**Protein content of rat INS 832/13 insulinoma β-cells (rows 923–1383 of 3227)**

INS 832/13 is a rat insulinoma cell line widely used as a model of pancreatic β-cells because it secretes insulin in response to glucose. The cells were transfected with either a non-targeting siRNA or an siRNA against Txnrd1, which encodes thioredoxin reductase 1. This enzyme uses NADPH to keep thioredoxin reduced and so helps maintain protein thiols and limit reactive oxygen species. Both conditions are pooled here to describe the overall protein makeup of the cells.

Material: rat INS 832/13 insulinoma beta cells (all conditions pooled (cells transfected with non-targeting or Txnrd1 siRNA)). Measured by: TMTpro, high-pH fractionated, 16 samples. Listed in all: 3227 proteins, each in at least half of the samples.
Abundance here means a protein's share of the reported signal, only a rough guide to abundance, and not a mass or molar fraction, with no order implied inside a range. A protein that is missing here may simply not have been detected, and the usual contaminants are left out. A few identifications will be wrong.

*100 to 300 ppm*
• Abat – 4-aminobutyrate aminotransferase, mitochondrial
• Abhd14b – Putative protein-lysine deacylase ABHD14B
• Acadl – Long-chain specific acyl-CoA dehydrogenase, mitochondrial
• Acox1 – Peroxisomal acyl-coenzyme A oxidase 1
• Acp1 – Low molecular weight phosphotyrosine protein phosphatase
• Acsl4 – Long-chain-fatty-acid--CoA ligase 4
• Acsl5 – Long-chain-fatty-acid--CoA ligase 5
• Adar – Double-stranded RNA-specific adenosine deaminase
• Adi1 – Acireductone dioxygenase
• Aimp2 – Aminoacyl tRNA synthase complex-interacting multifunctional protein 2
• Aip – AH receptor-interacting protein
• Ak3 – GTP:AMP phosphotransferase AK3, mitochondrial
• Aldh1a1 – Aldehyde dehydrogenase 1A1
• Ank3 – Ankyrin-3
• Ap1m1 – AP-1 complex subunit mu-1
• Arfgap3 – ADP-ribosylation factor GTPase-activating protein 3
• Arl3 – ADP-ribosylation factor-like protein 3
• Arpc1a – Actin-related protein 2/3 complex subunit 1A
• Ascc3 – Activating signal cointegrator 1 complex subunit 3
• Atad3a – ATPase family AAA domain-containing protein 3A
• Atp5mf – ATP synthase F(0) complex subunit f, mitochondrial
• Atp5mk – ATP synthase F(0) complex subunit k, mitochondrial
• Atp6v1f – V-type proton ATPase subunit F
• Aup1 – Lipid droplet-regulating VLDL assembly factor AUP1
• Baiap2 – BAR/IMD domain-containing adapter protein 2
• Brox – BRO1 domain-containing protein BROX
• Cacna2d1 – Voltage-dependent calcium channel subunit alpha-2/delta-1
• Calu – Calumenin
• Cand2 – Cullin-associated NEDD8-dissociated protein 2
• Capn2 – Calpain-2 catalytic subunit
• Capza2 – F-actin-capping protein subunit alpha-2
• Cask – Peripheral plasma membrane protein CASK
• Casp3 – Caspase-3
• Cdk5rap3 – CDK5 regulatory subunit-associated protein 3
• Cdv3 – Protein CDV3 homolog
• Cfdp1 – Craniofacial development protein 1
• Chordc1 – Cysteine and histidine-rich domain-containing protein 1
• Cisd1 – CDGSH iron-sulfur domain-containing protein 1
• Cltrn – Collectrin
• Cnot9 – CCR4-NOT transcription complex subunit 9
• Copg2 – Coatomer subunit gamma-2
• Coro1a – Coronin-1A
• Coro1b – Coronin-1B
• Coro7 – Coronin-7
• Cpne1 – Copine-1
• Cps1 – Carbamoyl-phosphate synthase [ammonia], mitochondrial
• Csnk1a1 – Casein kinase I isoform alpha
• Ctbp1 – C-terminal-binding protein 1
• Cul3 – Cullin-3
• Dcps – m7GpppX diphosphatase
• Dctn4 – Dynactin subunit 4
• Ddah2 – Putative hydrolase DDAH2
• Ddc – Aromatic-L-amino-acid decarboxylase
• Ddx39a – ATP-dependent RNA helicase DDX39A
• Dhcr7 – 7-dehydrocholesterol reductase
• Dlst – Dihydrolipoyllysine-residue succinyltransferase component of 2-oxoglutarate dehydrogenase complex, mitochondrial
• Dnph1 – 5-hydroxymethyl-dUMP N-hydrolase
• Dpysl3 – Dihydropyrimidinase-related protein 3
• Echs1 – Enoyl-CoA hydratase, mitochondrial
• Elp2 – Elongator complex protein 2
• Emc2 – ER membrane protein complex subunit 2
• Emc8 – ER membrane protein complex subunit 8
• Esf1 – ESF1 homolog
• Exoc5 – Exocyst complex component 5
• Exoc7 – Exocyst complex component 7
• Faah – Fatty-acid amide hydrolase 1
• Fabp3 – Fatty acid-binding protein, heart
• Fads1 – Acyl-CoA (8-3)-desaturase
• Fam234a – Protein FAM234A
• Far1 – Fatty acyl-CoA reductase 1
• Farp1 – FERM, ARHGEF and pleckstrin domain-containing protein 1
• Fto – Alpha-ketoglutarate-dependent dioxygenase FTO
• Ftsj3 – pre-rRNA 2'-O-ribose RNA methyltransferase FTSJ3
• Fuca2 – Plasma alpha-L-fucosidase
• Gatm – Glycine amidinotransferase, mitochondrial
• Gcc2 – GRIP and coiled-coil domain-containing protein 2
• Gclm – Glutamate--cysteine ligase regulatory subunit
• Glyr1 – Cytokine-like nuclear factor N-PAC
• Golga2 – Golgin subfamily A member 2
• Golga4 – Golgin subfamily A member 4
• Golga5 – Golgin subfamily A member 5
• Golim4 – Golgi integral membrane protein 4
• Gps1 – COP9 signalosome complex subunit 1
• Gpsm1 – G-protein-signaling modulator 1
• Gripap1 – GRIP1-associated protein 1
• Gtf3c1 – General transcription factor 3C polypeptide 1
• Gtpbp1 – GTP-binding protein 1
• Gtpbp4 – GTP-binding protein 4
• Hgs – Hepatocyte growth factor-regulated tyrosine kinase substrate
• Hpcal1 – Hippocalcin-like protein 1
• Hsd17b12 – Very-long-chain 3-oxoacyl-CoA reductase
• Hspa13 – Heat shock 70 kDa protein 13
• Hspa14 – Heat shock 70 kDa protein 14
• Hspbp1 – Hsp70-binding protein 1
• Ica1 – Islet cell autoantigen 1
• Idi1 – Isopentenyl-diphosphate Delta-isomerase 1
• Impa1 – Inositol monophosphatase 1
• Inppl1 – Phosphatidylinositol 3,4,5-trisphosphate 5-phosphatase 2
• Itpa – Inosine triphosphate pyrophosphatase
• Jpt1 – Jupiter microtubule associated homolog 1
• Kif1a – Kinesin-like protein KIF1A
• Kifc1 – Kinesin-like protein KIFC1
• Kpna1 – Importin subunit alpha-5
• Lbr – Delta(14)-sterol reductase LBR
• Lcmt1 – Leucine carboxyl methyltransferase 1
• Lima1 – LIM domain and actin-binding protein 1
• Lin7a – Protein lin-7 homolog A
• Lonp2 – Lon protease homolog 2, peroxisomal
• Lpcat3 – Lysophospholipid acyltransferase 5
• Lyar – Cell growth-regulating nucleolar protein
• Lypla2 – Acyl-protein thioesterase 2
• Mapk14 – Mitogen-activated protein kinase 14
• Mapre2 – Microtubule-associated protein RP/EB family member 2
• Mapt – Microtubule-associated protein tau
• Mark2 – Serine/threonine-protein kinase MARK2
• Mcts1 – Malignant T-cell-amplified sequence 1
• Mfn2 – Mitofusin-2
• Mt-atp8 – ATP synthase F(0) complex subunit 8
• Mta1 – Metastasis-associated protein MTA1
• Mtarc2 – Mitochondrial amidoxime reducing component 2
• Mtdh – Protein LYRIC
• Myo5a – Unconventional myosin-Va
• Naa35 – N-alpha-acetyltransferase 35, NatC auxiliary subunit
• Ncbp2 – Nuclear cap-binding protein subunit 2
• Ncln – BOS complex subunit NCLN
• Ndrg1 – Protein NDRG1
• Ndufa5 – NADH dehydrogenase [ubiquinone] 1 alpha subcomplex subunit 5
• Ndufs4 – NADH dehydrogenase [ubiquinone] iron-sulfur protein 4, mitochondrial
• Ndufv2 – NADH dehydrogenase [ubiquinone] flavoprotein 2, mitochondrial
• Necap1 – Adaptin ear-binding coat-associated protein 1
• Nf1 – Neurofibromin
• Nisch – Nischarin
• Nmt1 – Glycylpeptide N-tetradecanoyltransferase 1
• Noct – Nocturnin
• Nucb1 – Nucleobindin-1
• Nucks1 – Nuclear ubiquitous casein and cyclin-dependent kinase substrate 1
• Nup107 – Nuclear pore complex protein Nup107
• Nup153 – Nuclear pore complex protein Nup153
• Nup210 – Nuclear pore membrane glycoprotein 210
• Nup62 – Nuclear pore glycoprotein p62
• Nup85 – Nuclear pore complex protein Nup85
• Ogfod3 – 2-oxoglutarate and iron-dependent oxygenase domain-containing protein 3
• Os9 – Protein OS-9
• P4ha1 – Prolyl 4-hydroxylase subunit alpha-1
• Pacs1 – Phosphofurin acidic cluster sorting protein 1
• Paf1 – RNA polymerase II-associated factor 1 homolog
• Pafah1b3 – Platelet-activating factor acetylhydrolase IB subunit alpha1
• Palld – Palladin
• Pcsk1 – Neuroendocrine convertase 1
• Pcsk1n – ProSAAS
• Pcsk2 – Neuroendocrine convertase 2
• Pdcd6 – Programmed cell death protein 6
• Pde2a – cGMP-dependent 3',5'-cyclic phosphodiesterase
• Pdlim1 – PDZ and LIM domain protein 1
• Pdxk – Pyridoxal kinase
• Pfn2 – Profilin-2
• Pgap1 – GPI inositol-deacylase
• Pi4ka – Phosphatidylinositol 4-kinase alpha
• Pigs – GPI-anchor transamidase component PIGS
• Pir – Pirin
• Pkn2 – Serine/threonine-protein kinase N2
• Plbd2 – Putative phospholipase B-like 2
• Pld3 – 5'-3' exonuclease PLD3
• Plgrkt – Plasminogen receptor (KT)
• Pmpca – Mitochondrial-processing peptidase subunit alpha
• Pmpcb – Mitochondrial-processing peptidase subunit beta
• Pold1 – DNA polymerase delta catalytic subunit
• Ppat – Amidophosphoribosyltransferase
• Ppme1 – Protein phosphatase methylesterase 1
• Ppp1r7 – Protein phosphatase 1 regulatory subunit 7
• Ppp1r9a – Neurabin-1
• Ppp3ca – Protein phosphatase 3 catalytic subunit alpha
• Prdx6 – Peroxiredoxin-6
• Preb – Guanine nucleotide-exchange factor SEC12
• Prkaa1 – 5'-AMP-activated protein kinase catalytic subunit alpha-1
• Prkar1b – cAMP-dependent protein kinase type I-beta regulatory subunit
• Prmt3 – Protein arginine N-methyltransferase 3
• Prpf38b – Pre-mRNA-splicing factor 38B
• Prpsap2 – Phosphoribosyl pyrophosphate synthase-associated protein 2
• Prrc1 – Protein PRRC1
• Prrc2a – Protein PRRC2A
• Psmd9 – 26S proteasome non-ATPase regulatory subunit 9
• Psme2 – Proteasome activator complex subunit 2
• Pum3 – Pumilio homolog 3
• Pura – Transcriptional activator protein Pur-alpha
• Qdpr – Dihydropteridine reductase
• Rab3d – GTP-binding protein Rab-3D
• Rab3gap1 – Rab3 GTPase-activating protein catalytic subunit
• Rab8a/Rab8b – Ras-related protein Rab-8A
• Rabep1 – Rab GTPase-binding effector protein 1
• Rala – Ras-related protein Ral-A
• Ralgapa2 – Ral GTPase-activating protein subunit alpha-2
• Rbm10 – RNA-binding protein 10
• Rbm3 – RNA-binding protein 3
• Rbm47 – RNA-binding protein 47
• Rbp1 – Retinol-binding protein 1
• Rcn2 – Reticulocalbin-2
• Recql – ATP-dependent DNA helicase Q1
• Reep6 – Receptor expression-enhancing protein 6
• Retsat – All-trans-retinol 13,14-reductase
• Rfc2 – Replication factor C subunit 2
• Rnh1 – Ribonuclease inhibitor
• Rps27l/Rps27 – Small ribosomal subunit protein eS27-like
• Rrs1 – Ribosome biogenesis regulatory protein homolog
• Rtn4 – Reticulon-4
• Sardh – Sarcosine dehydrogenase, mitochondrial
• Sart1 – U4/U6.U5 tri-snRNP-associated protein 1
• Setd3 – Actin-histidine N-methyltransferase
• Sf3a2 – Splicing factor 3A subunit 2
• Sgpl1 – Sphingosine-1-phosphate lyase 1
• Sh3glb1 – Endophilin-B1
• Slc25a1 – Tricarboxylate transport protein, mitochondrial
• Slc25a13 – Electrogenic aspartate/glutamate antiporter SLC25A13, mitochondrial
• Slc25a20 – Mitochondrial carnitine/acylcarnitine carrier protein
• Slc2a2 – Solute carrier family 2, facilitated glucose transporter member 2
• Slc7a5 – Large neutral amino acids transporter small subunit 1
• Smu1 – WD40 repeat-containing protein SMU1
• Snap25 – Synaptosomal-associated protein 25
• Sncb – Beta-synuclein
• Snu13 – NHP2-like protein 1
• Snx1 – Sorting nexin-1
• Snx27 – Sorting nexin-27
• Sord – Sorbitol dehydrogenase
• Sorl1 – Sortilin-related receptor
• Src – Proto-oncogene tyrosine-protein kinase Src
• Ssr3 – Translocon-associated protein subunit gamma
• Stmn2 – Stathmin-2
• Stoml2 – Stomatin-like protein 2, mitochondrial
• Stx1a – Syntaxin-1A
• Sugt1 – Protein SGT1 homolog
• Syp – Synaptophysin
• Sytl4 – Synaptotagmin-like protein 4
• Tbce – Tubulin-specific chaperone E
• Tomm40 – Mitochondrial import receptor subunit TOM40 homolog
• Trip12 – E3 ubiquitin-protein ligase TRIP12
• Tsc22d4 – TSC22 domain family protein 4
• Tsnax – Translin-associated protein X
• Uba3 – NEDD8-activating enzyme E1 catalytic subunit
• Ube2z – Ubiquitin-conjugating enzyme E2 Z
• Ubl3 – Ubiquitin-like protein 3
• Ubl4a – Ubiquitin-like protein 4A
• Ubtf – Nucleolar transcription factor 1
• Ufc1 – Ubiquitin-fold modifier-conjugating enzyme 1
• Ugdh – UDP-glucose 6-dehydrogenase
• Uqcrq – Cytochrome b-c1 complex subunit 8
• Vamp8 – Vesicle-associated membrane protein 8
• Vps52 – Vacuolar protein sorting-associated protein 52 homolog
• Wbp11 – WW domain-binding protein 11
• Wdr26 – WD repeat-containing protein 26
• Wnk1 – Serine/threonine-protein kinase WNK1
• Yme1l1 – ATP-dependent zinc metalloprotease YME1L1
• Zc3h15 – Zinc finger CCCH domain-containing protein 15
• Zfr – Zinc finger RNA-binding protein

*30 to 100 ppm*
• A1cf – APOBEC1 complementation factor
• Abr – Active breakpoint cluster region-related protein
• Acat2 – Acetyl-CoA acetyltransferase, cytosolic
• Acp2 – Lysosomal acid phosphatase
• Actr2 – Actin-related protein 2
• Add1 – Alpha-adducin
• Adrm1 – Proteasomal ubiquitin receptor ADRM1
• Ahcyl1 – S-adenosylhomocysteine hydrolase-like protein 1
• Anapc5 – Anaphase-promoting complex subunit 5
• Ap3m1 – AP-3 complex subunit mu-1
• Apmap – Adipocyte plasma membrane-associated protein
• Arfgap1 – ADP-ribosylation factor GTPase-activating protein 1
• Arfgef2 – Brefeldin A-inhibited guanine nucleotide-exchange protein 2
• Arfip2 – Arfaptin-2
• Arhgap35 – Rho GTPase-activating protein 35
• Arhgef1 – Rho guanine nucleotide exchange factor 1
• Arhgef7 – Rho guanine nucleotide exchange factor 7
• Arl1 – ADP-ribosylation factor-like protein 1
• Auh – Methylglutaconyl-CoA hydratase, mitochondrial
• B1WC88 – UPF0729 protein C18orf32 homolog
• Baiap2l1 – BAR/IMD domain-containing adapter protein 2-like 1
• Bax – Apoptosis regulator BAX
• Bcam – Basal cell adhesion molecule
• Bcr – Breakpoint cluster region protein
• Bop1 – Ribosome biogenesis protein BOP1
• Bud31 – Protein BUD31 homolog
• Camk1 – Calcium/calmodulin-dependent protein kinase type 1
• Capns1 – Calpain small subunit 1
• Cat – Catalase
• Ccdc91 – Coiled-coil domain-containing protein 91
• Ccs – Copper chaperone for superoxide dismutase
• Cdk2 – Cyclin-dependent kinase 2
• Ceacam1 – Cell adhesion molecule CEACAM1
• Chm – Rab proteins geranylgeranyltransferase component A 1
• Chmp5 – Charged multivesicular body protein 5
• Ciapin1 – Anamorsin
• Cit – Citron rho-interacting kinase
• Clic4 – Chloride intracellular channel protein 4
• Clpb – Mitochondrial disaggregase
• Clpx – ATP-dependent clpX-like chaperone, mitochondrial
• Cntfr – Ciliary neurotrophic factor receptor subunit alpha
• Cpne9/Cpne7 – Copine-9
• Cpox – Oxygen-dependent coproporphyrinogen-III oxidase, mitochondrial
• Cpped1 – Serine/threonine-protein phosphatase CPPED1
• Cpsf7 – Cleavage and polyadenylation specificity factor subunit 7
• Creld1 – Protein disulfide isomerase Creld1
• Ctps2 – CTP synthase 2
• Cwc15 – Spliceosome-associated protein CWC15 homolog
• Cyth2 – Cytohesin-2
• Dad1 – Dolichyl-diphosphooligosaccharide--protein glycosyltransferase subunit DAD1
• Dhx30 – ATP-dependent RNA helicase DHX30
• Dlg1 – Disks large homolog 1
• Dnajb6 – DnaJ homolog subfamily B member 6
• Dnajc10 – DnaJ homolog subfamily C member 10
• Dnajc2 – DnaJ homolog subfamily C member 2
• Dohh – Deoxyhypusine hydroxylase
• Dut – Deoxyuridine 5'-triphosphate nucleotidohydrolase
• Dynlrb1 – Dynein light chain roadblock-type 1
• Eci1 – Enoyl-CoA delta isomerase 1, mitochondrial
• Eif2b1 – Translation initiation factor eIF2B subunit alpha
• Eif2b2 – Translation initiation factor eIF2B subunit beta
• Eif2b3 – Translation initiation factor eIF2B subunit gamma
• Eif2b4 – Translation initiation factor eIF2B subunit delta
• Elac2 – Zinc phosphodiesterase ELAC protein 2
• Eloc – Elongin-C
• Emc3 – ER membrane protein complex subunit 3
• Ephx1 – Epoxide hydrolase 1
• Eps8 – Epidermal growth factor receptor kinase substrate 8
• Ermp1 – Endoplasmic reticulum metallopeptidase 1
• Esyt1 – Extended synaptotagmin-1
• Exoc8 – Exocyst complex component 8
• Faf2 – FAS-associated factor 2
• Fam162a – Protein FAM162A
• Fam3c – Protein FAM3C
• Fkbp8 – Peptidyl-prolyl cis-trans isomerase FKBP8
• Fnta – Protein farnesyltransferase/geranylgeranyltransferase type-1 subunit alpha
• Fxn – Frataxin, mitochondrial
• Gng7 – Guanine nucleotide-binding protein G(I)/G(S)/G(O) subunit gamma-7
• Gphn – Gephyrin
• Grk2 – Beta-adrenergic receptor kinase 1
• Gtf2b – Transcription initiation factor IIB
• Gusb – Beta-glucuronidase
• Hbs1l – HBS1-like protein
• Hmga1 – High mobility group protein HMG-I/HMG-Y
• Hsbp1 – Heat shock factor-binding protein 1
• Hsd17b10 – 3-hydroxyacyl-CoA dehydrogenase type-2
• Idh3g – Isocitrate dehydrogenase [NAD] subunit gamma 1, mitochondrial
• Isca1 – Iron-sulfur cluster assembly 1 homolog, mitochondrial
• Ist1 – IST1 homolog
• Itpr3 – Inositol 1,4,5-trisphosphate-gated calcium channel ITPR3
• Jpt2 – Jupiter microtubule associated homolog 2
• Kalrn – Kalirin
• Kat7 – Histone acetyltransferase KAT7
• Kifbp – KIF-binding protein
• Ldlr – Low-density lipoprotein receptor
• Lgals3bp – Galectin-3-binding protein
• Lin7c – Protein lin-7 homolog C
• Maged1 – Melanoma-associated antigen D1
• Mark3 – MAP/microtubule affinity-regulating kinase 3
• Mccc2 – Methylcrotonoyl-CoA carboxylase beta chain, mitochondrial
• Mcrip1 – Mapk-regulated corepressor-interacting protein 1
• Mid1ip1 – Mid1-interacting protein 1
• Mink1 – Misshapen-like kinase 1
• Mlxipl – Carbohydrate-responsive element-binding protein
• Morf4l1 – Mortality factor 4-like protein 1
• Mpc2 – Mitochondrial pyruvate carrier 2
• Mpp2 – MAGUK p55 subfamily member 2
• Mri1 – Methylthioribose-1-phosphate isomerase
• Mrpl41 – Large ribosomal subunit protein mL41
• Mrpl46 – Large ribosomal subunit protein mL46
• Mrps26 – Small ribosomal subunit protein mS26
• Mtor – Serine/threonine-protein kinase mTOR
• Myo1e – Unconventional myosin-Ie
• Myo9b – Unconventional myosin-IXb
• Naxe – NAD(P)H-hydrate epimerase
• Ncam1 – Neural cell adhesion molecule 1
• Ndufa10 – NADH dehydrogenase [ubiquinone] 1 alpha subcomplex subunit 10, mitochondrial
• Ndufaf4 – NADH dehydrogenase [ubiquinone] 1 alpha subcomplex assembly factor 4
• Nit2 – Omega-amidase NIT2
• Nr3c1 – Glucocorticoid receptor
• Nup35 – Nucleoporin NUP35
• Nup54 – Nuclear pore complex protein Nup54
• Nup88 – Nuclear pore complex protein Nup88
• Nxf1 – Nuclear RNA export factor 1
• Pacsin2 – Protein kinase C and casein kinase substrate in neurons 2 protein
• Pafah1b2 – Platelet-activating factor acetylhydrolase IB subunit alpha2
• Pafah2 – Platelet-activating factor acetylhydrolase 2, cytoplasmic
• Pcnp – PEST proteolytic signal-containing nuclear protein
• Pcyt1a – Choline-phosphate cytidylyltransferase A
• Pdcd10 – Programmed cell death protein 10
• Pdk1 – [Pyruvate dehydrogenase (acetyl-transferring)] kinase isozyme 1, mitochondrial
• Pdpk1 – 3-phosphoinositide-dependent protein kinase 1
• Pdzk1ip1 – PDZK1-interacting protein 1
• Pepd – Xaa-Pro dipeptidase
• Pgrmc2 – Membrane-associated progesterone receptor component 2
• Phax – Phosphorylated adapter RNA export protein
• Phyhipl – Phytanoyl-CoA hydroxylase-interacting protein-like
• Pip4k2c – Phosphatidylinositol 5-phosphate 4-kinase type-2 gamma
• Pkn1 – Serine/threonine-protein kinase N1
• Plk1 – Serine/threonine-protein kinase PLK1
• Plod3 – Multifunctional procollagen lysine hydroxylase and glycosyltransferase LH3
• Ppp1cc – Serine/threonine-protein phosphatase PP1-gamma catalytic subunit
• Ppp1r10 – Serine/threonine-protein phosphatase 1 regulatory subunit 10
• Ppp1r2 – Protein phosphatase inhibitor 2
• Ppp3r1 – Calcineurin subunit B type 1
• Ppt1 – Palmitoyl-protein thioesterase 1
• Prkab1 – 5'-AMP-activated protein kinase subunit beta-1
• Prxl2a – Peroxiredoxin-like 2A
• Ptk2b – Protein-tyrosine kinase 2-beta
• Pycr3 – Pyrroline-5-carboxylate reductase 3
• Rab21 – Ras-related protein Rab-21
• Rbm22 – Pre-mRNA-splicing factor RBM22
• Rem2 – GTP-binding protein REM 2
• Rnmt – mRNA cap guanine-N(7) methyltransferase
• Rnps1 – RNA-binding protein with serine-rich domain 1
• Rpap3 – RNA polymerase II-associated protein 3
• Rpl37a – Large ribosomal subunit protein eL43
• Rps15 – Small ribosomal subunit protein uS19
• Rrm2 – Ribonucleoside-diphosphate reductase subunit M2
• Rtn1 – Reticulon-1
• Rwdd4 – RWD domain-containing protein 4
• Sbds – Ribosome maturation protein SBDS
• Scamp1 – Secretory carrier-associated membrane protein 1
• Scarb2 – Lysosome membrane protein 2
• Septin11 – Septin-11
• Septin2 – Septin-2
• Sfr1 – Swi5-dependent recombination DNA repair protein 1 homolog
• Sfxn3 – Sideroflexin-3
• Sh3bp1 – SH3 domain-binding protein 1
• Slc7a2 – Cationic amino acid transporter 2
• Smarcd2 – SWI/SNF-related matrix-associated actin-dependent regulator of chromatin subfamily D member 2
• Snrpc – U1 small nuclear ribonucleoprotein C
• Sorbs2 – Sorbin and SH3 domain-containing protein 2
• Sptbn2 – Spectrin beta chain, non-erythrocytic 2
• Srprb – Signal recognition particle receptor subunit beta
• Stk3 – Serine/threonine-protein kinase 3
• Stn1 – CST complex subunit STN1
• Strn – Striatin
• Stx7 – Syntaxin-7
• Stxbp2 – Syntaxin-binding protein 2
• Stxbp5 – Syntaxin-binding protein 5
• Swi5 – DNA repair protein SWI5 homolog
• Tars2 – Threonine--tRNA ligase, mitochondrial
• Tbl3 – Transducin beta-like protein 3
• Tfip11 – Tuftelin-interacting protein 11
• Thoc5 – THO complex subunit 5 homolog
• Tkfc – Triokinase/FMN cyclase
• Tmem132a – Transmembrane protein 132A
• Tmem214 – Transmembrane protein 214
• Tmem33 – Transmembrane protein 33
• Tmod2 – Tropomodulin-2
• Tram1 – Translocating chain-associated membrane protein 1
• Trmt10c – tRNA methyltransferase 10 homolog C
• Ttgn1 – Trans-Golgi network integral membrane protein TGN38
• Usp10 – Ubiquitin carboxyl-terminal hydrolase 10
• Utp25 – U3 small nucleolar RNA-associated protein 25 homolog
• Vapa – Vesicle-associated membrane protein-associated protein A
• Vcpip1 – Deubiquitinating protein VCPIP1
• Vps26a – Vacuolar protein sorting-associated protein 26A
• Vps36 – Vacuolar protein-sorting-associated protein 36
• Vwa5a – von Willebrand factor A domain-containing protein 5A
• Wbp2 – WW domain-binding protein 2
• Wdr44 – WD repeat-containing protein 44
• Wdr5 – WD repeat-containing protein 5
• Ybx3 – Y-box-binding protein 3
• Zc3h18 – Zinc finger CCCH domain-containing protein 18
• Zc3hav1 – Zinc finger CCCH-type antiviral protein 1
• Zranb2 – Zinc finger Ran-binding domain-containing protein 2